# Glycine max LOC100781659 (indole-3-acetaldehyde oxidase)

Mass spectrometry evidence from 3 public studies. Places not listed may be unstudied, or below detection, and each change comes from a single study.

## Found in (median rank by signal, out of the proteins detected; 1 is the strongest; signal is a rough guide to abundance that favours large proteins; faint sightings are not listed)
  root: no. 370 of 5500 (1 study)
  alternative protein food: no. 1200 of 4300 (1 study)
  leaf: no. 2800 of 7200 (1 study)